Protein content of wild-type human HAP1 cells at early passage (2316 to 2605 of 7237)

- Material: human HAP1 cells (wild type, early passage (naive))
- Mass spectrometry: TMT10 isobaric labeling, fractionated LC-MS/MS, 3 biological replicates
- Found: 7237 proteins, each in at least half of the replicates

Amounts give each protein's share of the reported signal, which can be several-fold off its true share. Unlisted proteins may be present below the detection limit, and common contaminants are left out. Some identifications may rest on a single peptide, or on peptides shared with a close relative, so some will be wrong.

2316. CDK7 – Cyclin-dependent kinase 7 [P50613]: 0.011%
2317. SCAMP3 – Secretory carrier-associated membrane protein 3 [O14828]: 0.011%
2318. FHOD1 – FH1/FH2 domain-containing protein 1 [Q9Y613]: 0.011%
2319. RAB5C – Ras-related protein Rab-5C [P51148]: 0.011%
2320. IMPA1 – Inositol monophosphatase 1 [P29218]: 0.011%
2321. MAPK3 – Mitogen-activated protein kinase 3 [P27361]: 0.011%
2322. PGP – Glycerol-3-phosphate phosphatase [A6NDG6]: 0.011%
2323. MYO5B – Unconventional myosin-Vb [Q9ULV0]: 0.011%
2324. STK4 – Serine/threonine-protein kinase 4 [Q13043]: 0.011%
2325. DYRK1A – Dual specificity tyrosine-phosphorylation-regulated kinase 1A [Q13627]: 0.011%
2326. EXOC3 – Exocyst complex component 3 [D6RB59]: 0.011%
2327. COG1 – Conserved oligomeric Golgi complex subunit 1 [A0A087WVI0]: 0.011%
2328. DECR1 – 2,4-dienoyl-CoA reductase [(3E)-enoyl-CoA-producing], mitochondrial [Q16698]: 0.011%
2329. PI4K2A – Phosphatidylinositol 4-kinase type 2-alpha [Q9BTU6]: 0.011%
2330. CCDC22 – Coiled-coil domain-containing protein 22 [O60826]: 0.011%
2331. MRPS2 – Small ribosomal subunit protein uS2m [Q9Y399]: 0.011%
2332. TKFC – Triokinase/FMN cyclase [A0A087WUL0]: 0.011%
2333. PPP1R8 – Nuclear inhibitor of protein phosphatase 1 [Q12972]: 0.011%
2334. STAG1 – Cohesin subunit SA-1 [Q8WVM7]: 0.011%
2335. NCSTN – Nicastrin [H0Y6T7]: 0.011%
2336. IFT81 – Intraflagellar transport protein 81 homolog [H0YHE2]: 0.011%
2337. ENY2 – Transcription and mRNA export factor ENY2 [Q9NPA8]: 0.011%
2338. CTBP2 – C-terminal-binding protein 2 [P56545]: 0.011%
2339. MRTFB – Myocardin-related transcription factor B [Q9ULH7]: 0.011%
2340. LEO1 – RNA polymerase-associated protein LEO1 [Q8WVC0]: 0.011%
2341. NCK2 – Cytoplasmic protein NCK2 [O43639]: 0.011%
2342. NCBP2 – Nuclear cap-binding protein subunit 2 [P52298]: 0.011%
2343. EIF4E2 – Eukaryotic translation initiation factor 4E type 2 [O60573]: 0.011%
2344. PAK1 – Serine/threonine-protein kinase PAK 1 [Q13153]: 0.011%
2345. MED17 – Mediator of RNA polymerase II transcription subunit 17 [Q9NVC6]: 0.011%
2346. DHTKD1 – 2-oxoadipate dehydrogenase complex component E1 [Q96HY7]: 0.011%
2347. CCDC137 – Coiled-coil domain-containing protein 137 [Q6PK04]: 0.011%
2348. POLR1C – DNA-directed RNA polymerases I and III subunit RPAC1 [O15160]: 0.011%
2349. CD9 – Tetraspanin [A6NNI4]: 0.011%
2350. DDX55 – ATP-dependent RNA helicase DDX55 [F5H5U2]: 0.011%
2351. CKAP2L – Cytoskeleton-associated protein 2-like [Q8IYA6]: 0.011%
2352. DPM1 – Dolichol-phosphate mannosyltransferase subunit 1 [H0Y368]: 0.011%
2353. QDPR – Dihydropteridine reductase [P09417]: 0.011%
2354. GHITM – Growth hormone-inducible transmembrane protein [Q9H3K2]: 0.011%
2355. APAF1 – Apoptotic protease-activating factor 1 [C9JLV4]: 0.011%
2356. EP300 – Histone acetyltransferase p300 [Q09472]: 0.011%
2357. EHMT2 – Histone-lysine N-methyltransferase EHMT2 [A0A0G2JIS2]: 0.011%
2358. PALD1 – Paladin [Q9ULE6]: 0.011%
2359. CDC123 – Translation initiation factor eIF2 assembly protein [O75794]: 0.011%
2360. RPF1 – Ribosome production factor 1 [Q9H9Y2]: 0.011%
2361. CYFIP2 – Cytoplasmic FMR1-interacting protein 2 [E7EVJ5]: 0.011%
2362. DBR1 – Lariat debranching enzyme [Q9UK59]: 0.011%
2363. MFAP1 – Microfibrillar-associated protein 1 [P55081]: 0.011%
2364. SH3KBP1 – SH3 domain-containing kinase-binding protein 1 [Q96B97]: 0.011%
2365. TUBB4B – Tubulin beta-4B chain [P68371]: 0.011%
2366. SLC12A2 – Solute carrier family 12 member 2 [P55011]: 0.011%
2367. NUP35 – Nucleoporin NUP35 [Q8NFH5]: 0.011%
2368. ZCCHC8 – Zinc finger CCHC domain-containing protein 8 [Q6NZY4]: 0.011%
2369. PPIL2 – RING-type E3 ubiquitin-protein ligase PPIL2 [Q13356]: 0.011%
2370. A0A0B4J2E5 – Protein LOC102724159: 0.011%
2371. NGLY1 – Peptide-N(4)-(N-acetyl-beta-glucosaminyl)asparagine amidase [A0A0C4DFP4]: 0.011%
2372. SLC38A5 – Sodium-coupled neutral amino acid transporter 5 [Q8WUX1]: 0.011%
2373. UROD – Uroporphyrinogen decarboxylase [P06132]: 0.011%
2374. ITGA6 – Integrin alpha-6 [P23229]: 0.011%
2375. RRAS2 – Ras-related protein R-Ras2 [P62070]: 0.011%
2376. SMARCB1 – SWI/SNF-related matrix-associated actin-dependent regulator of chromatin subfamily B member 1 [Q12824]: 0.011%
2377. ARF4 – ADP-ribosylation factor 4 [P18085]: 0.011%
2378. BPNT2 – Golgi-resident adenosine 3',5'-bisphosphate 3'-phosphatase [Q9NX62]: 0.011%
2379. GLT8D1 – Glycosyltransferase 8 domain-containing protein 1 [Q68CQ7]: 0.011%
2380. INTS7 – Integrator complex subunit 7 [Q9NVH2]: 0.011%
2381. SLC25A20 – Mitochondrial carnitine/acylcarnitine carrier protein [O43772]: 0.011%
2382. ERLIN1 – Erlin-1 [O75477]: 0.011%
2383. PPAN – Suppressor of SWI4 1 homolog [Q9NQ55]: 0.011%
2384. USP19 – Ubiquitin carboxyl-terminal hydrolase 19 [O94966]: 0.011%
2385. FABP5 – Fatty acid-binding protein 5 [Q01469]: 0.011%
2386. MTCL2 – Microtubule cross-linking factor 2 [O94964]: 0.011%
2387. DAP3 – Small ribosomal subunit protein mS29 [P51398]: 0.011%
2388. EZH2 – Histone-lysine N-methyltransferase EZH2 [Q15910]: 0.011%
2389. NIP7 – 60S ribosome subunit biogenesis protein NIP7 homolog [Q9Y221]: 0.011%
2390. L2HGDH – L-2-hydroxyglutarate dehydrogenase, mitochondrial [Q9H9P8]: 0.011%
2391. DHX33 – ATP-dependent RNA helicase DHX33 [Q9H6R0]: 0.011%
2392. NUF2 – Kinetochore protein Nuf2 [E9PP32]: 0.011%
2393. RDH11 – Retinol dehydrogenase 11 [Q8TC12]: 0.011%
2394. MGME1 – Mitochondrial genome maintenance exonuclease 1 [Q9BQP7]: 0.011%
2395. BAIAP2 – Brain-specific angiogenesis inhibitor 1-associated protein 2 [I3L4C2]: 0.011%
2396. YTHDF3 – YTH domain-containing family protein 3 [A0A087X0Q1]: 0.011%
2397. TARDBP – TAR DNA-binding protein 43 [Q13148]: 0.011%
2398. SUPV3L1 – ATP-dependent RNA helicase SUPV3L1, mitochondrial [Q8IYB8]: 0.011%
2399. ARID4B – AT-rich interactive domain-containing protein 4B [Q4LE39]: 0.011%
2400. GLA – Alpha-galactosidase A [P06280]: 0.011%
2401. P3H3 – Prolyl 3-hydroxylase 3 [Q8IVL6]: 0.011%
2402. WDR75 – WD repeat-containing protein 75 [Q8IWA0]: 0.011%
2403. GALK1 – Galactokinase [P51570]: 0.011%
2404. MELK – Maternal embryonic leucine zipper kinase [Q14680]: 0.011%
2405. DHX57 – Putative ATP-dependent RNA helicase DHX57 [Q6P158]: 0.011%
2406. FAM111B – Serine protease FAM111B [Q6SJ93]: 0.011%
2407. ZNF512 – Zinc finger protein 512 [G3XAG1]: 0.011%
2408. EMC2 – ER membrane protein complex subunit 2 [Q15006]: 0.011%
2409. SNRPD1 – Small nuclear ribonucleoprotein Sm D1 [P62314]: 0.011%
2410. TPPP3 – Tubulin polymerization-promoting protein family member 3 [Q9BW30]: 0.011%
2411. RALA – Ras-related protein Ral-A [P11233]: 0.011%
2412. RSU1 – Ras suppressor protein 1 [Q15404]: 0.011%
2413. RAC1 – Ras-related C3 botulinum toxin substrate 1 [P63000]: 0.011%
2414. RRP36 – Ribosomal RNA processing protein 36 homolog [Q96EU6]: 0.011%
2415. SRSF11 – Serine/arginine-rich splicing factor 11 [Q05519]: 0.011%
2416. MAGT1 – Magnesium transporter protein 1 [A0A087WU53]: 0.011%
2417. KYAT3 – Kynurenine--oxoglutarate transaminase 3 [Q6YP21]: 0.011%
2418. PIP4K2C – Phosphatidylinositol 5-phosphate 4-kinase type-2 gamma [Q8TBX8]: 0.011%
2419. TRIM33 – E3 ubiquitin-protein ligase TRIM33 [E7EN20]: 0.011%
2420. WDR5 – WD repeat-containing protein 5 [P61964]: 0.011%
2421. SOD2 – Superoxide dismutase [A0A0C4DFU2]: 0.011%
2422. FARP1 – FERM, RhoGEF and pleckstrin domain-containing protein 1 [C9JME2]: 0.011%
2423. DCPS – m7GpppX diphosphatase [Q96C86]: 0.011%
2424. SLC27A4 – Long-chain fatty acid transport protein 4 [Q6P1M0]: 0.011%
2425. RORA – Nuclear receptor ROR-alpha [P35398]: 0.011%
2426. GPALPP1 – GPALPP motifs-containing protein 1 [A0A087WW86]: 0.011%
2427. SCCPDH – Saccharopine dehydrogenase-like oxidoreductase [Q8NBX0]: 0.011%
2428. FAM98B – Protein FAM98B [Q52LJ0]: 0.011%
2429. SNRPB – Small nuclear ribonucleoprotein-associated proteins B and B' [A8MT02]: 0.011%
2430. ERCC2 – TFIIH basal transcription factor complex helicase XPD subunit [A8MX75]: 0.011%
2431. DOCK11 – Dedicator of cytokinesis protein 11 [A6NIW2]: 0.011%
2432. OXSR1 – Serine/threonine-protein kinase OSR1 [O95747]: 0.011%
2433. USP16 – Ubiquitin carboxyl-terminal hydrolase 16 [Q9Y5T5]: 0.011%
2434. P0DN76 – Splicing factor U2AF 35 kDa subunit-like protein: 0.011%
2435. PITHD1 – PITH domain-containing protein 1 [Q9GZP4]: 0.011%
2436. SLC4A7 – Sodium bicarbonate cotransporter 3 [Q9Y6M7]: 0.011%
2437. PSMD10 – 26S proteasome non-ATPase regulatory subunit 10 [O75832]: 0.011%
2438. MYG1 – MYG1 exonuclease [Q9HB07]: 0.011%
2439. ATP6AP1 – V-type proton ATPase subunit S1 [Q15904]: 0.011%
2440. SAAL1 – Protein SAAL1 [E9PRZ1]: 0.011%
2441. PPP2R2A – Serine/threonine-protein phosphatase 2A 55 kDa regulatory subunit B alpha isoform [P63151]: 0.011%
2442. MMS19 – MMS19 nucleotide excision repair protein homolog [Q96T76]: 0.011%
2443. TECPR1 – Tectonin beta-propeller repeat-containing protein 1 [Q7Z6L1]: 0.011%
2444. SCRN1 – Secernin-1 [Q12765]: 0.011%
2445. FKBP15 – FK506-binding protein 15 [A0A0A0MT60]: 0.011%
2446. LYPLAL1 – Lysophospholipase-like protein 1 [Q5VWZ2]: 0.011%
2447. GLYR1 – Putative oxidoreductase GLYR1 [K7EMM8]: 0.011%
2448. URB2 – Unhealthy ribosome biogenesis protein 2 homolog [Q14146]: 0.011%
2449. ARAP1 – Arf-GAP with Rho-GAP domain, ANK repeat and PH domain-containing protein 1 [Q96P48]: 0.011%
2450. SOD1 – Superoxide dismutase [Cu-Zn] [P00441]: 0.011%
2451. AIP – AH receptor-interacting protein [O00170]: 0.011%
2452. PREPL – Prolyl endopeptidase-like [Q4J6C6]: 0.011%
2453. PDXDC1 – Pyridoxal-dependent decarboxylase domain-containing protein 1 [H3BND4]: 0.011%
2454. WDR4 – tRNA (guanine-N(7)-)-methyltransferase non-catalytic subunit WDR4 [P57081]: 0.011%
2455. COG5 – Conserved oligomeric Golgi complex subunit 5 [Q9UP83]: 0.011%
2456. TRIR – Telomerase RNA component interacting RNase [Q9BQ61]: 0.011%
2457. AURKB – Aurora kinase B [Q96GD4]: 0.011%
2458. MRPL37 – Large ribosomal subunit protein mL37 [Q9BZE1]: 0.011%
2459. ZNF609 – Zinc finger protein 609 [E7ERY8]: 0.011%
2460. HDAC6 – Protein deacetylase HDAC6 [Q9UBN7]: 0.011%
2461. KIF3A – Kinesin-like protein [A0A087X011]: 0.011%
2462. DHX37 – Probable ATP-dependent RNA helicase DHX37 [Q8IY37]: 0.01%
2463. SDCBP – Syntenin-1 [O00560]: 0.01%
2464. PRMT3 – Protein arginine N-methyltransferase 3 [O60678]: 0.01%
2465. PRPF39 – Pre-mRNA-processing factor 39 [Q86UA1]: 0.01%
2466. ETFDH – Electron transfer flavoprotein-ubiquinone oxidoreductase, mitochondrial [Q16134]: 0.01%
2467. COPS6 – COP9 signalosome complex subunit 6 [E7EM64]: 0.01%
2468. CDK6 – Cyclin-dependent kinase 6 [Q00534]: 0.01%
2469. SLC25A22 – Mitochondrial glutamate carrier 1 [E9PJH7]: 0.01%
2470. ATF7IP – Activating transcription factor 7-interacting protein 1 [Q6VMQ6]: 0.01%
2471. MTMR6 – Phosphatidylinositol-3,5-bisphosphate 3-phosphatase MTMR6 [Q9Y217]: 0.01%
2472. MPP2 – MAGUK p55 subfamily member 2 [A0A0A0MRU0]: 0.01%
2473. YY1 – Transcriptional repressor protein YY1 [P25490]: 0.01%
2474. DPCD – Protein DPCD [Q9BVM2]: 0.01%
2475. GSE1 – Genetic suppressor element 1 [Q14687]: 0.01%
2476. ZC3H7A – Zinc finger CCCH domain-containing protein 7A [Q8IWR0]: 0.01%
2477. EIF4ENIF1 – Eukaryotic translation initiation factor 4E transporter [Q9NRA8]: 0.01%
2478. TRIM24 – Transcription intermediary factor 1-alpha [O15164]: 0.01%
2479. TAOK1 – Serine/threonine-protein kinase TAO1 [Q7L7X3]: 0.01%
2480. MRPL40 – Large ribosomal subunit protein mL40 [Q9NQ50]: 0.01%
2481. EPN1 – Epsin-1 [Q9Y6I3]: 0.01%
2482. CHEK2 – Serine/threonine-protein kinase Chk2 [O96017]: 0.01%
2483. SPAST – Spastin [Q9UBP0]: 0.01%
2484. VASP – Vasodilator-stimulated phosphoprotein [P50552]: 0.01%
2485. SGPL1 – Sphingosine-1-phosphate lyase 1 [O95470]: 0.01%
2486. MRPS23 – Small ribosomal subunit protein mS23 [Q9Y3D9]: 0.01%
2487. PIGS – GPI-anchor transamidase component PIGS [Q96S52]: 0.01%
2488. TST – Thiosulfate sulfurtransferase [Q16762]: 0.01%
2489. APIP – Methylthioribulose-1-phosphate dehydratase [Q96GX9]: 0.01%
2490. MARS2 – Methionine--tRNA ligase, mitochondrial [Q96GW9]: 0.01%
2491. BIN1 – Myc box-dependent-interacting protein 1 [O00499]: 0.01%
2492. ADAM10 – Disintegrin and metalloproteinase domain-containing protein 10 [O14672]: 0.01%
2493. PCMT1 – Protein-L-isoaspartate O-methyltransferase [A0A0A0MRJ6]: 0.01%
2494. MAPK14 – Mitogen-activated protein kinase 14 [Q16539]: 0.01%
2495. GATB – Glutamyl-tRNA(Gln) amidotransferase subunit B, mitochondrial [D6REA0]: 0.01%
2496. DTD1 – D-aminoacyl-tRNA deacylase 1 [Q8TEA8]: 0.01%
2497. GLMN – Glomulin [Q92990]: 0.01%
2498. PMVK – Phosphomevalonate kinase [Q15126]: 0.01%
2499. VPS29 – Vacuolar protein sorting-associated protein 29 [F8VXU5]: 0.01%
2500. RPTOR – Regulatory-associated protein of mTOR [Q8N122]: 0.01%
2501. TMED5 – Transmembrane emp24 domain-containing protein 5 [Q9Y3A6]: 0.01%
2502. IRF2BP1 – Interferon regulatory factor 2-binding protein 1 [Q8IU81]: 0.01%
2503. SARS2 – Serine--tRNA ligase, mitochondrial [M0QWZ7]: 0.01%
2504. SRFBP1 – Serum response factor-binding protein 1 [Q8NEF9]: 0.01%
2505. SEC61A1 – Protein transport protein Sec61 subunit alpha isoform 1 [B4DR61]: 0.01%
2506. SEPT11 – Septin-11 [D6RER5]: 0.01%
2507. MYH14 – Myosin-14 [Q7Z406]: 0.01%
2508. UCKL1 – Uridine-cytidine kinase-like 1 [Q9NWZ5]: 0.01%
2509. QKI – KH domain-containing RNA-binding protein QKI [Q96PU8]: 0.01%
2510. RMDN3 – Regulator of microtubule dynamics protein 3 [Q96TC7]: 0.01%
2511. OSBPL11 – Oxysterol-binding protein-related protein 11 [Q9BXB4]: 0.01%
2512. VPS16 – Vacuolar protein sorting-associated protein 16 homolog [Q9H269]: 0.01%
2513. TTN – Titin [Q8WZ42]: 0.01%
2514. ERBIN – Erbin [Q96RT1]: 0.01%
2515. CAMSAP1 – Calmodulin-regulated spectrin-associated protein 1 [Q5T5Y3]: 0.01%
2516. TAF1 – Transcription initiation factor TFIID subunit 1 [P21675]: 0.01%
2517. NSD2 – Histone-lysine N-methyltransferase NSD2 [O96028]: 0.01%
2518. ADI1 – Acireductone dioxygenase [Q9BV57]: 0.01%
2519. LCMT1 – Leucine carboxyl methyltransferase 1 [Q9UIC8]: 0.01%
2520. PIK3C3 – Phosphatidylinositol 3-kinase catalytic subunit type 3 [Q8NEB9]: 0.01%
2521. ANKHD1 – Ankyrin repeat and KH domain-containing protein 1 [D6RHC4]: 0.01%
2522. AAK1 – AP2-associated protein kinase 1 [Q2M2I8]: 0.01%
2523. ELMOD2 – ELMO domain-containing protein 2 [D6RBS5]: 0.01%
2524. HS2ST1 – Heparan sulfate 2-O-sulfotransferase 1 [Q7LGA3]: 0.01%
2525. SCAMP1 – Secretory carrier-associated membrane protein 1 [O15126]: 0.01%
2526. ANKFY1 – Rabankyrin-5 [Q9P2R3]: 0.01%
2527. PDHB – Pyruvate dehydrogenase E1 component subunit beta, mitochondrial [P11177]: 0.01%
2528. CCDC93 – Coiled-coil domain-containing protein 93 [Q567U6]: 0.01%
2529. DNAJC10 – DnaJ homolog subfamily C member 10 [Q8IXB1]: 0.01%
2530. SMARCD1 – SWI/SNF-related matrix-associated actin-dependent regulator of chromatin subfamily D member 1 [Q96GM5]: 0.01%
2531. PPP4R2 – HCG14948, isoform CRA_a [C9IZF4]: 0.01%
2532. TNRC6A – Trinucleotide repeat-containing gene 6A protein [H7C269]: 0.01%
2533. TAF6 – Transcription initiation factor TFIID subunit 6 [J3KR72]: 0.01%
2534. TIGAR – Fructose-2,6-bisphosphatase TIGAR [Q9NQ88]: 0.01%
2535. DHCR7 – 7-dehydrocholesterol reductase [Q9UBM7]: 0.01%
2536. CHMP5 – Charged multivesicular body protein 5 [Q9NZZ3]: 0.01%
2537. SORL1 – Sortilin-related receptor [Q92673]: 0.01%
2538. ECI1 – Enoyl-CoA delta isomerase 1, mitochondrial [P42126]: 0.01%
2539. CCDC51 – Mitochondrial potassium channel [Q96ER9]: 0.01%
2540. HMG20A – High mobility group protein 20A [Q9NP66]: 0.01%
2541. SETD1A – Histone-lysine N-methyltransferase SETD1A [O15047]: 0.01%
2542. FBXO3 – F-box only protein 3 [G3V1E0]: 0.01%
2543. SURF4 – Surfeit locus protein 4 [O15260]: 0.01%
2544. PACS1 – Phosphofurin acidic cluster sorting protein 1 [Q6VY07]: 0.01%
2545. CRKL – Crk-like protein [P46109]: 0.01%
2546. MRPL38 – Large ribosomal subunit protein mL38 [Q96DV4]: 0.01%
2547. DNAAF10 – Dynein axonemal assembly factor 10 [Q96MX6]: 0.01%
2548. CLSPN – Claspin [Q9HAW4]: 0.01%
2549. PQBP1 – Polyglutamine-binding protein 1 [O60828]: 0.01%
2550. CHMP3 – Charged multivesicular body protein 3 [Q9Y3E7]: 0.01%
2551. MVD – Diphosphomevalonate decarboxylase [P53602]: 0.01%
2552. PHF5A – PHD finger-like domain-containing protein 5A [Q7RTV0]: 0.01%
2553. TUBB6 – Tubulin beta-6 chain [Q9BUF5]: 0.01%
2554. VPS36 – Vacuolar protein-sorting-associated protein 36 [Q86VN1]: 0.01%
2555. PCYT1A – Choline-phosphate cytidylyltransferase A [P49585]: 0.01%
2556. PIGT – GPI-anchor transamidase component PIGT [Q969N2]: 0.01%
2557. RSRC2 – Arginine/serine-rich coiled-coil protein 2 [Q7L4I2]: 0.01%
2558. NEDD1 – Protein NEDD1 [Q8NHV4]: 0.01%
2559. VPS26B – Vacuolar protein sorting-associated protein 26B [Q4G0F5]: 0.01%
2560. FYTTD1 – UAP56-interacting factor [Q96QD9]: 0.01%
2561. ANP32E – Acidic leucine-rich nuclear phosphoprotein 32 family member E [Q9BTT0]: 0.01%
2562. CEP135 – Centrosomal protein of 135 kDa [Q66GS9]: 0.01%
2563. PPT1 – Palmitoyl-protein thioesterase 1 [P50897]: 0.0099%
2564. RNF113A – E3 ubiquitin-protein ligase RNF113A [O15541]: 0.0099%
2565. GLB1 – Beta-galactosidase [P16278]: 0.0099%
2566. STX18 – Syntaxin-18 [D6RF48]: 0.0099%
2567. ERH – Enhancer of rudimentary homolog [P84090]: 0.0099%
2568. GNG5 – Guanine nucleotide-binding protein G(I)/G(S)/G(O) subunit gamma-5 [P63218]: 0.0099%
2569. PARVB – Beta-parvin [Q9HBI1]: 0.0099%
2570. CDC16 – Cell division cycle protein 16 homolog [Q13042]: 0.0099%
2571. FBXW11 – F-box/WD repeat-containing protein 11 [Q9UKB1]: 0.0099%
2572. TBC1D2B – TBC1 domain family member 2B [Q9UPU7]: 0.0099%
2573. PDE4DIP – Myomegalin [Q5VU43]: 0.0099%
2574. FAF2 – FAS-associated factor 2 [Q96CS3]: 0.0099%
2575. DBT – Lipoamide acyltransferase component of branched-chain alpha-keto acid dehydrogenase complex, mitochondrial [P11182]: 0.0099%
2576. LSM2 – U6 snRNA-associated Sm-like protein LSm2 [Q9Y333]: 0.0099%
2577. TAOK2 – Serine/threonine-protein kinase TAO2 [Q9UL54]: 0.0099%
2578. ARPC5L – Actin-related protein 2/3 complex subunit 5-like protein [Q9BPX5]: 0.0099%
2579. PLCG2 – 1-phosphatidylinositol 4,5-bisphosphate phosphodiesterase gamma-2 [P16885]: 0.0099%
2580. ITPK1 – Inositol-tetrakisphosphate 1-kinase [Q13572]: 0.0099%
2581. C11orf58 – Small acidic protein [E9PM92]: 0.0099%
2582. MORC3 – MORC family CW-type zinc finger protein 3 [Q14149]: 0.0099%
2583. PSMF1 – Proteasome inhibitor PI31 subunit [Q5QPM7]: 0.0099%
2584. UBE3C – Ubiquitin-protein ligase E3C [Q15386]: 0.0099%
2585. OSGEP – tRNA N6-adenosine threonylcarbamoyltransferase [Q9NPF4]: 0.0099%
2586. RDH13 – Retinol dehydrogenase 13 [Q8NBN7]: 0.0099%
2587. CCDC134 – Coiled-coil domain-containing protein 134 [Q9H6E4]: 0.0098%
2588. NDUFS7 – NADH dehydrogenase [ubiquinone] iron-sulfur protein 7, mitochondrial [O75251]: 0.0098%
2589. DNAJB12 – DnaJ (Hsp40) homolog, subfamily B, member 12, isoform CRA_c [J3KPS0]: 0.0098%
2590. LYRM4 – LYR motif-containing protein 4 [Q9HD34]: 0.0098%
2591. PCLAF – PCNA-associated factor [Q15004]: 0.0098%
2592. RAB8A – Ras-related protein Rab-8A [P61006]: 0.0098%
2593. FOXK2 – Forkhead box protein K2 [Q01167]: 0.0098%
2594. RAB11A – Ras-related protein Rab-11A [P62491]: 0.0098%
2595. PCYT2 – Ethanolamine-phosphate cytidylyltransferase [I3L1R7]: 0.0098%
2596. GPX8 – Probable glutathione peroxidase 8 [Q8TED1]: 0.0098%
2597. NT5DC3 – 5'-nucleotidase domain-containing protein 3 [Q86UY8]: 0.0098%
2598. SMAP1 – Stromal membrane-associated protein 1 [Q8IYB5]: 0.0098%
2599. VPS53 – Vacuolar protein sorting-associated protein 53 homolog [Q5VIR6]: 0.0098%
2600. CTBP1 – C-terminal-binding protein 1 [Q13363]: 0.0098%
2601. PPP1CB – Serine/threonine-protein phosphatase PP1-beta catalytic subunit [P62140]: 0.0098%
2602. GUSB – Beta-glucuronidase [P08236]: 0.0098%
2603. P3H1 – Prolyl 3-hydroxylase 1 [Q32P28]: 0.0098%
2604. WAC – WW domain-containing adapter protein with coiled-coil [Q9BTA9]: 0.0098%
2605. DHCR24 – Delta(24)-sterol reductase [Q15392]: 0.0098%